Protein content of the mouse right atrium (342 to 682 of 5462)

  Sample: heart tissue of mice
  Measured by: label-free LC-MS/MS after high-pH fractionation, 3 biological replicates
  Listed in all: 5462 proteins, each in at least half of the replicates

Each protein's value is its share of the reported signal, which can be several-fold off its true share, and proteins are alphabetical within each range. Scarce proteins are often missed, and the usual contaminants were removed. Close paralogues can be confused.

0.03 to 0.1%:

| gene name | accession | protein |
| --- | --- | --- |
| Acad9 | Q8JZN5 | Complex I assembly factor ACAD9, mitochondrial |
| Acadsb | Q9DBL1 | Short/branched chain specific acyl-CoA dehydrogenase, mitochondrial |
| Acot13 | Q9CQR4 | Acyl-coenzyme A thioesterase 13 |
| Actn1 | Q7TPR4 | Alpha-actinin-1 |
| Adh5 | P28474 | Alcohol dehydrogenase class-3 |
| Adssl1 | ENSMUSP00000136572 | adenylosuccinate synthetase like 1 |
| Afg3l2 | Q8JZQ2 | Mitochondrial inner membrane m-AAA protease component AFG3L2 |
| Ahcy | P50247 | Adenosylhomocysteinase |
| Aldh1a1 | P24549 | Aldehyde dehydrogenase 1A1 |
| Anp32a | O35381 | Acidic leucine-rich nuclear phosphoprotein 32 family member A |
| Anxa1 | P10107 | Annexin A1 |
| Anxa11 | P97384 | Annexin A11 |
| Apoh | Q01339 | Beta-2-glycoprotein 1 |
| Atox1 | O08997 | Copper transport protein ATOX1 |
| Atp1b1 | P14094 | Sodium/potassium-transporting ATPase subunit beta-1 |
| Bag3 | Q9JLV1 | BAG family molecular chaperone regulator 3 |
| Bpgm | P15327 | Bisphosphoglycerate mutase |
| Ca3 | P16015 | Carbonic anhydrase 3 |
| Calu | O35887 | Calumenin |
| Camk2d | ENSMUSP00000102009 | calcium/calmodulin-dependent protein kinase II, delta |
| Canx | P35564 | Calnexin |
| Cap1 | P40124 | Adenylyl cyclase-associated protein 1 |
| Cav1 | P49817 | Caveolin-1 |
| Cbr1 | P48758 | Carbonyl reductase [NADPH] 1 |
| Cct5 | P80316 | T-complex protein 1 subunit epsilon |
| Cct6a | ENSMUSP00000031402 | chaperonin containing Tcp1, subunit 6a (zeta) |
| Cct7 | P80313 | T-complex protein 1 subunit eta |
| Cfl2 | P45591 | Cofilin-2 |
| Ckap4 | Q8BMK4 | Cytoskeleton-associated protein 4 |
| Clic4 | Q9QYB1 | Chloride intracellular channel protein 4 |
| Clybl | Q8R4N0 | Citramalyl-CoA lyase, mitochondrial |
| Col6a2 | Q02788 | Collagen alpha-2(VI) chain |
| Copa | Q8CIE6 | Coatomer subunit alpha |
| Coq8a | Q60936 | Atypical kinase COQ8A, mitochondrial |
| Coq9 | Q8K1Z0 | Ubiquinone biosynthesis protein COQ9, mitochondrial |
| Cox7a1 | P56392 | Cytochrome c oxidase subunit 7A1, mitochondrial |
| Crip1 | P63254 | Cysteine-rich protein 1 |
| Ctsd | P18242 | Cathepsin D |
| Cyb5r3 | Q9DCN2 | NADH-cytochrome b5 reductase 3 |
| Dars1 | Q922B2 | Aspartate--tRNA ligase, cytoplasmic |
| Dbi | ENSMUSP00000114705 | diazepam binding inhibitor |
| Dctn1 | O08788 | Dynactin subunit 1 |
| Ddt | O35215 | D-dopachrome decarboxylase |
| Dnm2 | P39054 | Dynamin-2 |
| Dnpep | Q9Z2W0 | Aspartyl aminopeptidase |
| Dpysl3 | Q62188 | Dihydropyrimidinase-related protein 3 |
| Eef1d | ENSMUSP00000087110 | eukaryotic translation elongation factor 1 delta (guanine nucleotide exchange protein) |
| Efhd2 | ENSMUSP00000044502 | EF hand domain containing 2 |
| Ehd1 | Q9WVK4 | EH domain-containing protein 1 |
| Eif3a | P23116 | Eukaryotic translation initiation factor 3 subunit A |
| Eif4a1 | P60843 | Eukaryotic initiation factor 4A-I |
| Eif5a | P63242 | Eukaryotic translation initiation factor 5A-1 |
| Ephx2 | P34914 | Bifunctional epoxide hydrolase 2 |
| Eprs1 | Q8CGC7 | Bifunctional glutamate/proline--tRNA ligase |
| Esd | Q9R0P3 | S-formylglutathione hydrolase |
| Ezr | P26040 | Ezrin |
| Fermt2 | Q8CIB5 | Fermitin family homolog 2 |
| Glo1 | ENSMUSP00000024823 | glyoxalase 1 |
| Glod4 | Q9CPV4 | Glyoxalase domain-containing protein 4 |
| Glud1 | P26443 | Glutamate dehydrogenase 1, mitochondrial |
| Gm20547 | ENSMUSP00000117677 | predicted gene 20547 |
| Gm3839 | ENSMUSP00000138396 | predicted pseudogene 3839 |
| Gnao1 | P18872 | Guanine nucleotide-binding protein G(o) subunit alpha |
| Gnb2 | P62880 | Guanine nucleotide-binding protein G(I)/G(S)/G(T) subunit beta-2 |
| Gpx1 | P11352 | Glutathione peroxidase 1 |
| Grhpr | Q91Z53 | Glyoxylate reductase/hydroxypyruvate reductase |
| Gsta4 | P24472 | Glutathione S-transferase A4 |
| Gstk1 | Q9DCM2 | Glutathione S-transferase kappa 1 |
| Hibch | Q8QZS1 | 3-hydroxyisobutyryl-CoA hydrolase, mitochondrial |
| Hint2 | Q9D0S9 | Adenosine 5'-monophosphoramidase HINT2 |
| Hk2 | O08528 | Hexokinase-2 |
| Hmgb1 | P63158 | High mobility group protein B1 |
| Hnrnpu | Q8VEK3 | Heterogeneous nuclear ribonucleoprotein U |
| Hsd17b10 | ENSMUSP00000026289 | hydroxysteroid (17-beta) dehydrogenase 10 |
| Hsdl2 | Q2TPA8 | Hydroxysteroid dehydrogenase-like protein 2 |
| Ilk | O55222 | Scaffold protein ILK |
| Itgb1 | P09055 | Integrin beta-1 |
| Jup | Q02257 | Junction plakoglobin |
| Kpnb1 | P70168 | Importin subunit beta-1 |
| Ktn1 | ENSMUSP00000140324 | kinectin 1 |
| Letm1 | Q9Z2I0 | Mitochondrial proton/calcium exchanger protein |
| Lgals3 | ENSMUSP00000114350 | lectin, galactose binding, soluble 3 |
| Lmnb1 | P14733 | Lamin-B1 |
| Lta4h | P24527 | Leukotriene A-4 hydrolase |
| Lum | P51885 | Lumican |
| Map4 | P27546 | Microtubule-associated protein 4 |
| Mccc2 | Q3ULD5 | Methylcrotonoyl-CoA carboxylase beta chain, mitochondrial |
| Mif | P34884 | Macrophage migration inhibitory factor |
| Mmut | P16332 | Methylmalonyl-CoA mutase, mitochondrial |
| Mtatp8 | P03930 | ATP synthase F(0) complex subunit 8 |
| Mup14 | ENSMUSP00000074696 | major urinary protein 14 |
| Myl1 | P05977 | Myosin light chain 1/3, skeletal muscle isoform |
| Myoz2 | Q9JJW5 | Myozenin-2 |
| Ndrg2 | Q9QYG0 | Protein NDRG2 |
| Ndufa11 | ENSMUSP00000002452 | NADH dehydrogenase (ubiquinone) 1 alpha subcomplex 11 |
| Ndufa12 | ENSMUSP00000136313 | NADH dehydrogenase (ubiquinone) 1 alpha subcomplex, 12 |
| Ndufa7 | Q9Z1P6 | NADH dehydrogenase [ubiquinone] 1 alpha subcomplex subunit 7 |
| Ndufab1 | Q9CR21 | Acyl carrier protein, mitochondrial |
| Ndufb9 | Q9CQJ8 | NADH dehydrogenase [ubiquinone] 1 beta subcomplex subunit 9 |
| Ndufs4 | ENSMUSP00000022286 | NADH dehydrogenase (ubiquinone) Fe-S protein 4 |
| Ndufs5 | Q99LY9 | NADH dehydrogenase [ubiquinone] iron-sulfur protein 5 |
| Ndufs7 | Q9DC70 | NADH dehydrogenase [ubiquinone] iron-sulfur protein 7, mitochondrial |
| Ndufs8 | Q8K3J1 | NADH dehydrogenase [ubiquinone] iron-sulfur protein 8, mitochondrial |
| Nid1 | P10493 | Nidogen-1 |
| Npepps | Q11011 | Puromycin-sensitive aminopeptidase |
| Pcbp1 | P60335 | Poly(rC)-binding protein 1 |
| Pcx | ENSMUSP00000063825 | pyruvate carboxylase |
| Pdcd6ip | Q9WU78 | Programmed cell death 6-interacting protein |
| Pdhx | Q8BKZ9 | Pyruvate dehydrogenase protein X component, mitochondrial |
| Pdia6 | ENSMUSP00000052912 | protein disulfide isomerase associated 6 |
| Pgam1 | Q9DBJ1 | Phosphoglycerate mutase 1 |
| Pgm5 | Q8BZF8 | Phosphoglucomutase-like protein 5 |
| Pnp | ENSMUSP00000043926 | purine-nucleoside phosphorylase |
| Ppp1ca | P62137 | Serine/threonine-protein phosphatase PP1-alpha catalytic subunit |
| Prdx4 | O08807 | Peroxiredoxin-4 |
| Psma1 | Q9R1P4 | Proteasome subunit alpha type-1 |
| Psmd2 | Q8VDM4 | 26S proteasome non-ATPase regulatory subunit 2 |
| Rack1 | P68040 | Small ribosomal subunit protein RACK1 |
| Ran | P62827 | GTP-binding nuclear protein Ran |
| Rap1b | Q99JI6 | Ras-related protein Rap-1b |
| Reep5 | ENSMUSP00000006027 | receptor accessory protein 5 |
| Rnh1 | Q91VI7 | Ribonuclease inhibitor |
| Rpl10a | ENSMUSP00000048469 | ribosomal protein L10A |
| Rpl3 | P27659 | Large ribosomal subunit protein uL3 |
| Rpl4 | Q9D8E6 | Large ribosomal subunit protein uL4 |
| Rpl5 | P47962 | Large ribosomal subunit protein uL18 |
| Rpl6 | P47911 | Large ribosomal subunit protein eL6 |
| Rpl7a | P12970 | Large ribosomal subunit protein eL8 |
| Rplp0 | P14869 | Large ribosomal subunit protein uL10 |
| Rps16 | P14131 | Small ribosomal subunit protein uS9 |
| Rps2 | P25444 | Small ribosomal subunit protein uS5 |
| Rps3a | P97351 | Small ribosomal subunit protein eS1 |
| Rps8 | P62242 | Small ribosomal subunit protein eS8 |
| Rpsa | P14206 | Small ribosomal subunit protein uS2 |
| Rrbp1 | ENSMUSP00000016072 | ribosome binding protein 1 |
| S100a1 | ENSMUSP00000058237 | S100 calcium binding protein A1 |
| S100a10 | P08207 | Protein S100-A10 |
| Samm50 | Q8BGH2 | Sorting and assembly machinery component 50 homolog |
| Sec31a | Q3UPL0 | Protein transport protein Sec31A |
| Serpina1b | P22599 | Alpha-1-antitrypsin 1-2 |
| Serpinb6a | ENSMUSP00000017188 | serine (or cysteine) peptidase inhibitor, clade B, member 6a |
| Serpinh1 | P19324 | Serpin H1 |
| Slc25a13 | Q9QXX4 | Electrogenic aspartate/glutamate antiporter SLC25A13, mitochondrial |
| Smpx | Q9DC77 | Small muscular protein |
| Snca | O55042 | Alpha-synuclein |
| Snd1 | Q78PY7 | Staphylococcal nuclease domain-containing protein 1 |
| Sorbs2 | ENSMUSP00000121619 | sorbin and SH3 domain containing 2 |
| Taldo1 | Q93092 | Transaldolase |
| Tf | Q921I1 | Serotransferrin |
| Tns1 | E9Q0S6 | Tensin-1 |
| Tpm3 | ENSMUSP00000113978 | tropomyosin 3, gamma |
| Tpt1 | P63028 | Translationally-controlled tumor protein |
| Trap1 | Q9CQN1 | Heat shock protein 75 kDa, mitochondrial |
| Ttr | P07309 | Transthyretin |
| Txlnb | Q8VBT1 | Beta-taxilin |
| Ube2n | P61089 | Ubiquitin-conjugating enzyme E2 N |
| Ugp2 | Q91ZJ5 | UTP--glucose-1-phosphate uridylyltransferase |
| Uqcrh | P99028 | Cytochrome b-c1 complex subunit 6, mitochondrial |
| Usp5 | P56399 | Ubiquitin carboxyl-terminal hydrolase 5 |
| Utrn | ENSMUSP00000076093 | utrophin |
| Vapb | ENSMUSP00000064699 | vesicle-associated membrane protein, associated protein B and C |
| Xirp1 | ENSMUSP00000107262 | xin actin-binding repeat containing 1 |
| Ywhah | P68510 | 14-3-3 protein eta |

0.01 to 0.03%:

| gene | accession | description |
| --- | --- | --- |
| "SEPT7" | ENSMUSP00000110927 | septin 7 |
| Aars1 | Q8BGQ7 | Alanine--tRNA ligase, cytoplasmic |
| Acad8 | ENSMUSP00000112908 | acyl-Coenzyme A dehydrogenase family, member 8 |
| Aco1 | P28271 | Cytoplasmic aconitate hydratase |
| Actr3 | Q99JY9 | Actin-related protein 3 |
| Acy3 | Q91XE4 | N-acyl-aromatic-L-amino acid amidohydrolase (carboxylate-forming) |
| Adh1 | P00329 | Alcohol dehydrogenase 1 |
| Adk | P55264 | Adenosine kinase |
| Adsl | P54822 | Adenylosuccinate lyase |
| Ak2 | Q9WTP6 | Adenylate kinase 2, mitochondrial |
| Ak3 | Q9WTP7 | GTP:AMP phosphotransferase AK3, mitochondrial |
| Akr1a1 | Q9JII6 | Aldo-keto reductase family 1 member A1 |
| Aldh1l2 | Q8K009 | Mitochondrial 10-formyltetrahydrofolate dehydrogenase |
| Aldh5a1 | Q8BWF0 | Succinate-semialdehyde dehydrogenase, mitochondrial |
| Anxa7 | ENSMUSP00000098405 | annexin A7 |
| Ap1b1 | O35643 | AP-1 complex subunit beta-1 |
| Apeh | ENSMUSP00000080058 | acylpeptide hydrolase |
| Apoc1 | P34928 | Apolipoprotein C-I |
| Apoo | Q9DCZ4 | MICOS complex subunit Mic26 |
| Apool | Q78IK4 | MICOS complex subunit Mic27 |
| Asph | Q8BSY0 | Aspartyl/asparaginyl beta-hydroxylase |
| Atic | Q9CWJ9 | Bifunctional purine biosynthesis protein ATIC |
| Atp5f1d | Q9D3D9 | ATP synthase F(1) complex subunit delta, mitochondrial |
| Atp5if1 | O35143 | ATPase inhibitor, mitochondrial |
| Bcam | Q9R069 | Basal cell adhesion molecule |
| Bsg | P18572 | Basigin |
| C4b | P01029 | Complement C4-B |
| Cand1 | Q6ZQ38 | Cullin-associated NEDD8-dissociated protein 1 |
| Cand2 | Q6ZQ73 | Cullin-associated NEDD8-dissociated protein 2 |
| Cap2 | Q9CYT6 | Adenylyl cyclase-associated protein 2 |
| Capn2 | O08529 | Calpain-2 catalytic subunit |
| Capza2 | P47754 | F-actin-capping protein subunit alpha-2 |
| Cast | ENSMUSP00000065275 | calpastatin |
| Cdc42 | P60766 | Cell division control protein 42 homolog |
| Clip1 | Q922J3 | CAP-Gly domain-containing linker protein 1 |
| Cmya5 | ENSMUSP00000050408 | cardiomyopathy associated 5 |
| Col6a6 | Q8C6K9 | Collagen alpha-6(VI) chain |
| Cops4 | O88544 | COP9 signalosome complex subunit 4 |
| Ctnna1 | P26231 | Catenin alpha-1 |
| Dbt | P53395 | Lipoamide acyltransferase component of branched-chain alpha-keto acid dehydrogenase complex, mitochondrial |
| Dcn | P28654 | Decorin |
| Dctn2 | Q99KJ8 | Dynactin subunit 2 |
| Ddb1 | Q3U1J4 | DNA damage-binding protein 1 |
| Ddx1 | Q91VR5 | ATP-dependent RNA helicase DDX1 |
| Dglucy | Q8BH86 | D-glutamate cyclase, mitochondrial |
| Dhrs4 | Q99LB2 | Dehydrogenase/reductase SDR family member 4 |
| Dnaja2 | Q9QYJ0 | DnaJ homolog subfamily A member 2 |
| Dst | Q91ZU6 | Dystonin |
| Eif4g1 | Q6NZJ6 | Eukaryotic translation initiation factor 4 gamma 1 |
| Elob | P62869 | Elongin-B |
| Epb41 | ENSMUSP00000101595 | erythrocyte protein band 4.1 |
| Epb41l2 | O70318 | Band 4.1-like protein 2 |
| Ephx1 | Q9D379 | Epoxide hydrolase 1 |
| F2 | P19221 | Prothrombin |
| Fam162a | Q9D6U8 | Protein FAM162A |
| Fhl1 | ENSMUSP00000110417 | four and a half LIM domains 1 |
| Fis1 | Q9CQ92 | Mitochondrial fission 1 protein |
| Fkbp1a | P26883 | Peptidyl-prolyl cis-trans isomerase FKBP1A |
| Fkbp4 | P30416 | Peptidyl-prolyl cis-trans isomerase FKBP4 |
| Flnb | Q80X90 | Filamin-B |
| Fundc2 | Q9D6K8 | FUN14 domain-containing protein 2 |
| Gart | Q64737 | Trifunctional purine biosynthetic protein adenosine-3 |
| Gfm1 | Q8K0D5 | Elongation factor G, mitochondrial |
| Gnai2 | P08752 | Guanine nucleotide-binding protein G(i) subunit alpha-2 |
| Gpc1 | Q9QZF2 | Glypican-1 |
| Gpd1 | P13707 | Glycerol-3-phosphate dehydrogenase [NAD(+)], cytoplasmic |
| Grpel1 | Q99LP6 | GrpE protein homolog 1, mitochondrial |
| H1-4 | P43274 | Histone H1.4 |
| Hdlbp | Q8VDJ3 | Vigilin |
| Hibadh | Q99L13 | 3-hydroxyisobutyrate dehydrogenase, mitochondrial |
| Hnrnpa1 | ENSMUSP00000042658 | heterogeneous nuclear ribonucleoprotein A1 |
| Hnrnpm | Q9D0E1 | Heterogeneous nuclear ribonucleoprotein M |
| Hspa4l | ENSMUSP00000076336 | heat shock protein 4 like |
| Hspb2 | Q99PR8 | Heat shock protein beta-2 |
| Hspb6 | Q5EBG6 | Heat shock protein beta-6 |
| Iars2 | Q8BIJ6 | Isoleucine--tRNA ligase, mitochondrial |
| Idh1 | O88844 | Isocitrate dehydrogenase [NADP] cytoplasmic |
| Impa1 | ENSMUSP00000068174 | inositol (myo)-1(or 4)-monophosphatase 1 |
| Inhca | Q9DBD0 | Inhibitor of carbonic anhydrase |
| Itga7 | ENSMUSP00000096712 | integrin alpha 7 |
| Itih2 | Q61703 | Inter-alpha-trypsin inhibitor heavy chain H2 |
| Itih4 | ENSMUSP00000006703 | inter alpha-trypsin inhibitor, heavy chain 4 |
| Kgd4 | Q9CQX8 | Alpha-ketoglutarate dehydrogenase component 4 |
| Kif5b | Q61768 | Kinesin-1 heavy chain |
| Lap3 | Q9CPY7 | Cytosol aminopeptidase |
| Macrod1 | Q922B1 | ADP-ribose glycohydrolase MACROD1 |
| Mtch2 | Q791V5 | Mitochondrial carrier homolog 2 |
| Mvp | Q9EQK5 | Major vault protein |
| Myl2 | P51667 | Myosin regulatory light chain 2, ventricular/cardiac muscle isoform |
| Myo1c | Q9WTI7 | Unconventional myosin-Ic |
| Nampt | Q99KQ4 | Nicotinamide phosphoribosyltransferase |
| Ncl | P09405 | Nucleolin |
| Ndufb3 | Q9CQZ6 | NADH dehydrogenase [ubiquinone] 1 beta subcomplex subunit 3 |
| Ndufb5 | Q9CQH3 | NADH dehydrogenase [ubiquinone] 1 beta subcomplex subunit 5, mitochondrial |
| Ndufb6 | Q3UIU2 | NADH dehydrogenase [ubiquinone] 1 beta subcomplex subunit 6 |
| Ndufb7 | Q9CR61 | NADH dehydrogenase [ubiquinone] 1 beta subcomplex subunit 7 |
| Nid2 | O88322 | Nidogen-2 |
| Nsfl1c | Q9CZ44 | NSFL1 cofactor p47 |
| Nt5c3a | Q9D020 | Cytosolic 5'-nucleotidase 3A |
| Nucb1 | ENSMUSP00000033096 | nucleobindin 1 |
| Orm1 | Q60590 | Alpha-1-acid glycoprotein 1 |
| Pa2g4 | P50580 | Proliferation-associated protein 2G4 |
| Pabpc4 | ENSMUSP00000079070 | poly(A) binding protein, cytoplasmic 4 |
| Paics | Q9DCL9 | Bifunctional phosphoribosylaminoimidazole carboxylase/phosphoribosylaminoimidazole succinocarboxamide synthetase |
| Pcmt1 | P23506 | Protein-L-isoaspartate(D-aspartate) O-methyltransferase |
| Pdia4 | ENSMUSP00000076521 | protein disulfide isomerase associated 4 |
| Pdk2 | Q9JK42 | [Pyruvate dehydrogenase (acetyl-transferring)] kinase isozyme 2, mitochondrial |
| Pfkl | P12382 | ATP-dependent 6-phosphofructokinase, liver type |
| Pgd | Q9DCD0 | 6-phosphogluconate dehydrogenase, decarboxylating |
| Pgls | Q9CQ60 | 6-phosphogluconolactonase |
| Pitrm1 | Q8K411 | Presequence protease, mitochondrial |
| Pkp2 | Q9CQ73 | Plakophilin-2 |
| Pmpca | Q9DC61 | Mitochondrial-processing peptidase subunit alpha |
| Ppa2 | Q91VM9 | Inorganic pyrophosphatase 2, mitochondrial |
| Ppbp | ENSMUSP00000031319 | pro-platelet basic protein |
| Ppif | Q99KR7 | Peptidyl-prolyl cis-trans isomerase F, mitochondrial |
| Ppl | ENSMUSP00000039360 | periplakin |
| Prelp | Q9JK53 | Prolargin |
| Prkar1a | Q9DBC7 | cAMP-dependent protein kinase type I-alpha regulatory subunit |
| Psap | ENSMUSP00000101105 | prosaposin |
| Psma2 | P49722 | Proteasome subunit alpha type-2 |
| Psma7 | Q9Z2U0 | Proteasome subunit alpha type-7 |
| Psmc1 | P62192 | 26S proteasome regulatory subunit 4 |
| Psmc2 | P46471 | 26S proteasome regulatory subunit 7 |
| Psmc3 | O88685 | 26S proteasome regulatory subunit 6A |
| Psmc4 | P54775 | 26S proteasome regulatory subunit 6B |
| Psmc5 | P62196 | 26S proteasome regulatory subunit 8 |
| Psmc6 | P62334 | 26S proteasome regulatory subunit 10B |
| Psmd1 | Q3TXS7 | 26S proteasome non-ATPase regulatory subunit 1 |
| Psmd11 | Q8BG32 | 26S proteasome non-ATPase regulatory subunit 11 |
| Psmd3 | P14685 | 26S proteasome non-ATPase regulatory subunit 3 |
| Psme1 | P97371 | Proteasome activator complex subunit 1 |
| Ptges3 | Q9R0Q7 | Prostaglandin E synthase 3 |
| Ptma | P26350 | Prothymosin alpha |
| Ptpn11 | P35235 | Tyrosine-protein phosphatase non-receptor type 11 |
| Rab14 | Q91V41 | Ras-related protein Rab-14 |
| Rab1a | P62821 | Ras-related protein Rab-1A |
| Rab6a | P35279 | Ras-related protein Rab-6A |
| Rab7a | P51150 | Ras-related protein Rab-7a |
| Rac1/Rac3 | P63001 | Ras-related C3 botulinum toxin substrate 1 |
| Rdx | P26043 | Radixin |
| Rhoa | Q9QUI0 | Transforming protein RhoA |
| Rpl10/Rpl10l | Q6ZWV3 | Large ribosomal subunit protein uL16 |
| Rpl12 | P35979 | Large ribosomal subunit protein uL11 |
| Rpl13 | P47963 | Large ribosomal subunit protein eL13 |
| Rpl13a | P19253 | Large ribosomal subunit protein uL13 |
| Rpl14 | Q9CR57 | Large ribosomal subunit protein eL14 |
| Rpl17 | Q9CPR4 | Large ribosomal subunit protein uL22 |
| Rpl23a | P62751 | Large ribosomal subunit protein uL23 |
| Rpl8 | P62918 | Large ribosomal subunit protein uL2 |
| Rpn1 | Q91YQ5 | Dolichyl-diphosphooligosaccharide--protein glycosyltransferase subunit 1 |
| Rps12-ps3 | ENSMUSP00000083973 | ribosomal protein S12, pseudogene 3 |
| Rps13 | P62301 | Small ribosomal subunit protein uS15 |
| Rps18 | P62270 | Small ribosomal subunit protein uS13 |
| Rps19 | Q9CZX8 | Small ribosomal subunit protein eS19 |
| Rps20 | P60867 | Small ribosomal subunit protein uS10 |
| Rps4x | P62702 | Small ribosomal subunit protein eS4 |
| Rps5 | P97461 | Small ribosomal subunit protein uS7 |
| Rtcb | Q99LF4 | RNA-splicing ligase RtcB homolog |
| S100a11 | P50543 | Protein S100-A11 |
| Scp2 | P32020 | Sterol carrier protein 2 |
| Sec31b | Q3TZ89 | Protein transport protein Sec31B |
| Sfpq | Q8VIJ6 | Splicing factor, proline- and glutamine-rich |
| Slc8a1 | ENSMUSP00000083725 | solute carrier family 8 (sodium/calcium exchanger), member 1 |
| Slmap | Q3URD3 | Sarcolemmal membrane-associated protein |
| Speg | ENSMUSP00000084361 | SPEG complex locus |
| St13 | Q99L47 | Hsc70-interacting protein |
| Stard10 | Q9JMD3 | START domain-containing protein 10 |
| Tmod1 | P49813 | Tropomodulin-1 |
| Tubb5 | P99024 | Tubulin beta-5 chain |
| Ube2l3 | ENSMUSP00000111363 | ubiquitin-conjugating enzyme E2L 3 |
| Ube2v1 | Q9CZY3 | Ubiquitin-conjugating enzyme E2 variant 1 |
| Uqcr10 | Q8R1I1 | Cytochrome b-c1 complex subunit 9 |
| Vapa | Q9WV55 | Vesicle-associated membrane protein-associated protein A |
| Vps35 | Q9EQH3 | Vacuolar protein sorting-associated protein 35 |
| Vwa5a | Q99KC8 | von Willebrand factor A domain-containing protein 5A |
| Ywhab | Q9CQV8 | 14-3-3 protein beta/alpha |
| Ywhaq | P68254 | 14-3-3 protein theta |